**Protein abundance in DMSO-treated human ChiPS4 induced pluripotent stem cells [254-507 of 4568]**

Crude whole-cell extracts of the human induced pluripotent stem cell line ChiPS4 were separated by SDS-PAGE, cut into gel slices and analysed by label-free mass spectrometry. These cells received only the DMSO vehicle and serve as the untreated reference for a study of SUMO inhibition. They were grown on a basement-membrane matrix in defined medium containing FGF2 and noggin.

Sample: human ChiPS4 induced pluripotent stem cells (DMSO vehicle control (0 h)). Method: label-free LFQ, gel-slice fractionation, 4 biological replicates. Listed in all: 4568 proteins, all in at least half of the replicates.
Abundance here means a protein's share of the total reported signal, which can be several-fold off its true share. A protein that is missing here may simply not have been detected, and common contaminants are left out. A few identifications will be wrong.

gene	accession	description	share (%)
RPL8	P62917	Large ribosomal subunit protein uL2	0.074
VAT1	Q99536	Synaptic vesicle membrane protein VAT-1 homolog	0.073
HSPE1	P61604	10 kDa heat shock protein, mitochondrial	0.073
YARS1	P54577	Tyrosine--tRNA ligase, cytoplasmic	0.073
YWHAG	P61981	14-3-3 protein gamma	0.073
NME1-NME2	Q32Q12	Nucleoside diphosphate kinase	0.073
KRT19	P08727	Keratin, type I cytoskeletal 19	0.072
RPS15A	P62244	Small ribosomal subunit protein uS8	0.072
CS	O75390	Citrate synthase, mitochondrial	0.071
RPL11	P62913	Large ribosomal subunit protein uL5	0.071
DHX15	O43143	ATP-dependent RNA helicase DHX15	0.071
TPM3	A0A087WWU8	Tropomyosin 3	0.071
SUPT16H	Q9Y5B9	FACT complex subunit SPT16	0.07
VDAC2	P45880	Non-selective voltage-gated ion channel VDAC2	0.07
APEX1	P27695	DNA repair nuclease/redox regulator APEX1	0.07
FABP5	Q01469	Fatty acid-binding protein 5	0.07
DDX3X	O00571	ATP-dependent RNA helicase DDX3X	0.07
MAPRE1	Q15691	Microtubule-associated protein RP/EB family member 1	0.07
FLNC	Q14315	Filamin-C	0.069
KHSRP	Q92945	Far upstream element-binding protein 2	0.068
DDOST	P39656	Dolichyl-diphosphooligosaccharide--protein glycosyltransferase 48 kDa subunit	0.068
RPL10A	P62906	Large ribosomal subunit protein uL1	0.068
PSMD3	O43242	26S proteasome non-ATPase regulatory subunit 3	0.068
EIF3F	O00303	Eukaryotic translation initiation factor 3 subunit F	0.068
RPL23A	P62750	Large ribosomal subunit protein uL23	0.068
PSMC6	P62333	26S proteasome regulatory subunit 10B	0.068
HUWE1	Q7Z6Z7	E3 ubiquitin-protein ligase HUWE1	0.068
G3BP1	Q13283	Ras GTPase-activating protein-binding protein 1	0.068
BSG	P35613	Basigin	0.068
ALDOC	P09972	Fructose-bisphosphate aldolase C	0.067
ATP1A1	P05023	Sodium/potassium-transporting ATPase subunit alpha-1	0.067
MSH6	P52701	DNA mismatch repair protein Msh6	0.067
EIF4A3	P38919	Eukaryotic initiation factor 4A-III	0.067
EIF3E	P60228	Eukaryotic translation initiation factor 3 subunit E	0.067
HSD17B4	P51659	Peroxisomal multifunctional enzyme type 2	0.067
SF3B3	Q15393	Splicing factor 3B subunit 3	0.067
ALDH7A1	P49419	Alpha-aminoadipic semialdehyde dehydrogenase	0.066
RANBP2	P49792	E3 SUMO-protein ligase RanBP2	0.066
RBBP4	Q09028	Histone-binding protein RBBP4	0.066
DDX17	Q92841	Probable ATP-dependent RNA helicase DDX17	0.066
SRSF7	Q16629	Serine/arginine-rich splicing factor 7	0.066
WARS1	P23381	Tryptophan--tRNA ligase, cytoplasmic	0.066
SEPTIN2	Q15019	Septin-2	0.066
TARS1	P26639	Threonine--tRNA ligase 1, cytoplasmic	0.066
IPO7	O95373	Importin-7	0.065
ARF1/ARF3	P84077	ADP-ribosylation factor 1	0.065
PSMC3	R4GNH3	26S proteasome regulatory subunit 6A	0.065
HDLBP	Q00341	Vigilin	0.065
GOT1	P17174	Aspartate aminotransferase, cytoplasmic	0.064
PFAS	O15067	Phosphoribosylformylglycinamidine synthase	0.064
COPA	P53621	Coatomer subunit alpha	0.064
RPL18	Q07020	Large ribosomal subunit protein eL18	0.064
MCM6	Q14566	DNA replication licensing factor MCM6	0.064
AKR1B1	P15121	Aldo-keto reductase family 1 member B1	0.064
CLIC1	O00299	Chloride intracellular channel protein 1	0.064
HNRNPA0	Q13151	Heterogeneous nuclear ribonucleoprotein A0	0.064
RRBP1	Q9P2E9	Ribosome-binding protein 1	0.063
GTF2I	P78347	General transcription factor II-I	0.063
EPPK1	P58107	Epiplakin	0.062
RPS20	P60866	Small ribosomal subunit protein uS10	0.062
MAP1B	P46821	Microtubule-associated protein 1B	0.062
SNRPD1	P62314	Small nuclear ribonucleoprotein Sm D1	0.062
RPN2	P04844	Dolichyl-diphosphooligosaccharide--protein glycosyltransferase subunit 2	0.062
FUS	P35637	RNA-binding protein FUS	0.061
SRP14	P37108	Signal recognition particle 14 kDa protein	0.061
EIF3L	Q9Y262	Eukaryotic translation initiation factor 3 subunit L	0.061
WDR1	O75083	WD repeat-containing protein 1	0.061
PSMC2	P35998	26S proteasome regulatory subunit 7	0.06
FBL	P22087	rRNA 2'-O-methyltransferase fibrillarin	0.06
PSMD6	Q15008	26S proteasome non-ATPase regulatory subunit 6	0.06
MCM2	P49736	DNA replication licensing factor MCM2	0.06
RPLP1	P05386	Large ribosomal subunit protein P1	0.06
RPS25	P62851	Small ribosomal subunit protein eS25	0.06
EFTUD2	Q15029	116 kDa U5 small nuclear ribonucleoprotein component	0.059
DBN1	Q16643	Drebrin	0.058
EIF3G	O75821	Eukaryotic translation initiation factor 3 subunit G	0.058
YWHAB	P31946	14-3-3 protein beta/alpha	0.058
PSMD2	Q13200	26S proteasome non-ATPase regulatory subunit 2	0.058
ADSS2	P30520	Adenylosuccinate synthetase isozyme 2	0.058
IGF2BP3	O00425	Insulin-like growth factor 2 mRNA-binding protein 3	0.057
PSMA2	P25787	Proteasome subunit alpha type-2	0.057
MKI67	P46013	Proliferation marker protein Ki-67	0.057
UTF1	Q5T230	Undifferentiated embryonic cell transcription factor 1	0.056
DDX1	Q92499	ATP-dependent RNA helicase DDX1	0.056
PNP	P00491	Purine nucleoside phosphorylase	0.056
EIF3B	P55884	Eukaryotic translation initiation factor 3 subunit B	0.056
EIF3C	Q99613	Eukaryotic translation initiation factor 3 subunit C	0.056
TRAP1	Q12931	Heat shock protein 75 kDa, mitochondrial	0.056
PSMA7	O14818	Proteasome subunit alpha type-7	0.056
RPS5	P46782	Small ribosomal subunit protein uS7	0.056
MCM4	P33991	DNA replication licensing factor MCM4	0.056
CTNNA1	P35221	Catenin alpha-1	0.056
AKR1A1	P14550	Aldo-keto reductase family 1 member A1	0.055
MSH2	P43246	DNA mismatch repair protein Msh2	0.055
OLA1	Q9NTK5	Obg-like ATPase 1	0.055
PRMT1	Q99873	Protein arginine N-methyltransferase 1	0.055
PDCD6IP	Q8WUM4	Programmed cell death 6-interacting protein	0.054
HSP90AB2P	Q58FF8	Putative heat shock protein HSP 90-beta 2	0.054
EIF3M	Q7L2H7	Eukaryotic translation initiation factor 3 subunit M	0.054
HNRNPH3	P31942	Heterogeneous nuclear ribonucleoprotein H3	0.054
ADH5	P11766	Alcohol dehydrogenase class-3	0.053
MYL6	P60660	Myosin light polypeptide 6	0.053
RPL17	P18621	Large ribosomal subunit protein uL22	0.053
RPL15	P61313	Large ribosomal subunit protein eL15	0.053
DARS1	P14868	Aspartate--tRNA ligase, cytoplasmic	0.053
EIF4H	Q15056	Eukaryotic translation initiation factor 4H	0.053
H2AC6/H2AC25/H2AC4	Q93077	Histone H2A type 1-C	0.053
UCHL1	P09936	Ubiquitin carboxyl-terminal hydrolase isozyme L1	0.052
ASNS	P08243	Asparagine synthetase [glutamine-hydrolyzing]	0.052
CDK1	P06493	Cyclin-dependent kinase 1	0.052
RPS26/RPS26P11	P62854	Small ribosomal subunit protein eS26	0.052
AKAP12	Q02952	A-kinase anchor protein 12	0.052
PDCD11	Q14690	Protein RRP5 homolog	0.051
SARS1	P49591	Serine--tRNA ligase, cytoplasmic	0.051
DDB1	Q16531	DNA damage-binding protein 1	0.051
RPL10	P27635	Large ribosomal subunit protein uL16	0.051
MCM5	P33992	DNA replication licensing factor MCM5	0.051
MSN	P26038	Moesin	0.05
CLIC4	Q9Y696	Chloride intracellular channel protein 4	0.05
CKAP5	Q14008	Cytoskeleton-associated protein 5	0.05
USP9X	Q93008	Ubiquitin carboxyl-terminal hydrolase 9X	0.05
GLRX3	O76003	Glutaredoxin-3	0.05
MYBBP1A	Q9BQG0	Myb-binding protein 1A	0.05
CHD4	Q14839	Chromodomain-helicase-DNA-binding protein 4	0.05
PSIP1	O75475	PC4 and SFRS1-interacting protein	0.049
YWHAH	Q04917	14-3-3 protein eta	0.049
EIF2S1	P05198	Eukaryotic translation initiation factor 2 subunit 1	0.049
PSMD13	Q9UNM6	26S proteasome non-ATPase regulatory subunit 13	0.049
CSNK2A1/CSNK2A3	P68400	Casein kinase II subunit alpha	0.049
CRABP1	P29762	Cellular retinoic acid-binding protein 1	0.049
ATP5PO	P48047	ATP synthase peripheral stalk subunit OSCP, mitochondrial	0.049
NPEPPS	P55786	Puromycin-sensitive aminopeptidase	0.049
SF3B2	Q13435	Splicing factor 3B subunit 2	0.049
YWHAQ	P27348	14-3-3 protein theta	0.049
PSMD7	P51665	26S proteasome non-ATPase regulatory subunit 7	0.048
CCT5	P48643	T-complex protein 1 subunit epsilon	0.048
SLC25A3	Q00325	Solute carrier family 25 member 3	0.048
UQCRC2	P22695	Cytochrome b-c1 complex subunit 2, mitochondrial	0.047
ACACA	Q13085	Acetyl-CoA carboxylase 1	0.047
RARS1	P54136	Arginine--tRNA ligase, cytoplasmic	0.047
TJP1	Q07157	Tight junction protein 1	0.047
RPL22	P35268	Large ribosomal subunit protein eL22	0.047
VIM	P08670	Vimentin	0.047
CYCS	P99999	Cytochrome c	0.046
CAPRIN1	Q14444	Caprin-1	0.046
MARS1	P56192	Methionine--tRNA ligase, cytoplasmic	0.046
TXNDC5	Q8NBS9	Thioredoxin domain-containing protein 5	0.046
DNAJA2	O60884	DnaJ homolog subfamily A member 2	0.046
KARS1	Q15046	Lysine--tRNA ligase	0.046
GFPT1	Q06210	Glutamine--fructose-6-phosphate aminotransferase [isomerizing] 1	0.046
QARS1	P47897	Glutamine--tRNA ligase	0.046
RAB11B	Q15907	Ras-related protein Rab-11B	0.046
HEATR1	Q9H583	HEAT repeat-containing protein 1	0.046
SRSF1	Q07955	Serine/arginine-rich splicing factor 1	0.045
ERP29	P30040	Endoplasmic reticulum resident protein 29	0.045
API5	Q9BZZ5	Apoptosis inhibitor 5	0.045
LRRC59	Q96AG4	Leucine-rich repeat-containing protein 59	0.045
EIF4B	P23588	Eukaryotic translation initiation factor 4B	0.044
CALD1	Q05682	Caldesmon	0.044
NARS1	O43776	Asparagine--tRNA ligase, cytoplasmic	0.044
RPS11	P62280	Small ribosomal subunit protein uS17	0.044
RPL31	P62899	Large ribosomal subunit protein eL31	0.044
CNDP2	Q96KP4	Cytosolic non-specific dipeptidase	0.044
LTA4H	P09960	Leukotriene A-4 hydrolase	0.044
SEPHS1	P49903	Selenide, water dikinase 1	0.044
SMARCA5	O60264	SWI/SNF-related matrix-associated actin-dependent regulator of chromatin subfamily A member 5	0.044
PFKP	Q01813	ATP-dependent 6-phosphofructokinase, platelet type	0.044
CAPZA1	P52907	F-actin-capping protein subunit alpha-1	0.044
PPP1CA	P62136	Serine/threonine-protein phosphatase PP1-alpha catalytic subunit	0.044
ENO2	P09104	Gamma-enolase	0.044
TUBB3	Q13509	Tubulin beta-3 chain	0.044
ACOT7	O00154	Cytosolic acyl coenzyme A thioester hydrolase	0.044
PRDX3	P30048	Thioredoxin-dependent peroxide reductase, mitochondrial	0.044
OTUB1	Q96FW1	Ubiquitin thioesterase OTUB1	0.044
CTSD	P07339	Cathepsin D	0.044
SEPTIN9	Q9UHD8	Septin-9	0.043
BTF3	P20290	Transcription factor BTF3	0.043
DNAJA1	P31689	DnaJ homolog subfamily A member 1	0.043
LIN28A	Q9H9Z2	Protein lin-28 homolog A	0.043
TARDBP	Q13148	TAR DNA-binding protein 43	0.043
CNN2	Q99439	Calponin-2	0.043
PSMD1	Q99460	26S proteasome non-ATPase regulatory subunit 1	0.043
EIF2S3/EIF2S3B	P41091	Eukaryotic translation initiation factor 2 subunit 3	0.043
AP2B1	P63010	AP-2 complex subunit beta	0.043
RTN4	Q9NQC3	Reticulon-4	0.043
DSP	P15924	Desmoplakin	0.043
RPL35	P42766	Large ribosomal subunit protein uL29	0.042
CNN3	Q15417	Calponin-3	0.042
SMS	P52788	Spermine synthase	0.042
EPHX1	P07099	Epoxide hydrolase 1	0.042
ARHGDIA	P52565	Rho GDP-dissociation inhibitor 1	0.041
FUBP1	Q96AE4	Far upstream element-binding protein 1	0.041
UGGT1	Q9NYU2	UDP-glucose:glycoprotein glucosyltransferase 1	0.041
PLS3	P13797	Plastin-3	0.041
PCNA	P12004	Proliferating cell nuclear antigen	0.041
HSPH1	Q92598	Heat shock protein 105 kDa	0.041
MAT2A	P31153	S-adenosylmethionine synthase isoform type-2	0.041
RAB1B/RAB1C	Q9H0U4	Ras-related protein Rab-1B	0.041
PTMA	P06454	Prothymosin alpha	0.041
TAGLN2	P37802	Transgelin-2	0.041
NUP205	Q92621	Nuclear pore complex protein Nup205	0.041
ADSL	P30566	Adenylosuccinate lyase	0.041
NUDT21	O43809	Cleavage and polyadenylation specificity factor subunit 5	0.041
RTCB	Q9Y3I0	RNA-splicing ligase RtcB homolog	0.041
NUMA1	Q14980	Nuclear mitotic apparatus protein 1	0.04
LAMC1	P11047	Laminin subunit gamma-1	0.04
SUGT1	Q9Y2Z0	Protein SGT1 homolog	0.04
RPL12	P30050	Large ribosomal subunit protein uL11	0.04
TIMM44	O43615	Mitochondrial import inner membrane translocase subunit TIM44	0.04
CYP2S1	Q96SQ9	Cytochrome P450 2S1	0.04
CCAR2	Q8N163	Cell cycle and apoptosis regulator protein 2	0.04
STRAP	Q9Y3F4	Serine-threonine kinase receptor-associated protein	0.04
TAGLN	Q01995	Transgelin	0.04
RIF1	Q5UIP0	Telomere-associated protein RIF1	0.04
PRDX5	P30044	Peroxiredoxin-5, mitochondrial	0.04
USO1	O60763	General vesicular transport factor p115	0.039
CBR1	P16152	Carbonyl reductase [NADPH] 1	0.039
ABRACL	Q9P1F3	Costars family protein ABRACL	0.039
ARHGAP1	Q07960	Rho GTPase-activating protein 1	0.039
KHDRBS1	Q07666	KH domain-containing, RNA-binding, signal transduction-associated protein 1	0.039
ANXA3	P12429	Annexin A3	0.039
STOML2	Q9UJZ1	Stomatin-like protein 2, mitochondrial	0.039
RPL23	P62829	Large ribosomal subunit protein uL14	0.038
EEF1B2	P24534	Elongation factor 1-beta	0.038
PRRC2C	Q9Y520	Protein PRRC2C	0.038
ABCE1	P61221	ATP-binding cassette sub-family E member 1	0.038
CBS	P35520	Cystathionine beta-synthase	0.038
PPA1	Q15181	Inorganic pyrophosphatase	0.038
SNRPA	P09012	U1 small nuclear ribonucleoprotein A	0.038
ISYNA1	Q9NPH2	Inositol-3-phosphate synthase 1	0.038
SSRP1	Q08945	FACT complex subunit SSRP1	0.038
PSMA1	P25786	Proteasome subunit alpha type-1	0.038
RPS15	P62841	Small ribosomal subunit protein uS19	0.038
ELAVL1	Q15717	ELAV-like protein 1	0.038
GMPS	P49915	GMP synthase [glutamine-hydrolyzing]	0.037
UBAP2L	Q14157	Ubiquitin-associated protein 2-like	0.037
AHSA1	O95433	Activator of 90 kDa heat shock protein ATPase homolog 1	0.037
RPS24	P62847	Small ribosomal subunit protein eS24	0.037
ACTR3	P61158	Actin-related protein 3	0.037
SMC3	Q9UQE7	Structural maintenance of chromosomes protein 3	0.037
LRRC47	Q8N1G4	Leucine-rich repeat-containing protein 47	0.037
TFRC	P02786	Transferrin receptor protein 1	0.037
FN1	P02751	Fibronectin	0.037
LARP1	Q6PKG0	La-related protein 1	0.037
COPB1	P53618	Coatomer subunit beta	0.036
RPL19	P84098	Large ribosomal subunit protein eL19	0.036
ETF1	P62495	Eukaryotic peptide chain release factor subunit 1	0.036
NUP93	Q8N1F7	Nuclear pore complex protein Nup93	0.036
RAB7A	P51149	Ras-related protein Rab-7a	0.036
CDC37	Q16543	Hsp90 co-chaperone Cdc37	0.036
UPF1	Q92900	Regulator of nonsense transcripts 1	0.036
H2BC21/H2BC3/H2BC17/…	Q16778	Histone H2B type 2-E	0.036
SEPTIN7	Q16181	Septin-7	0.036
PSMB2	P49721	Proteasome subunit beta type-2	0.036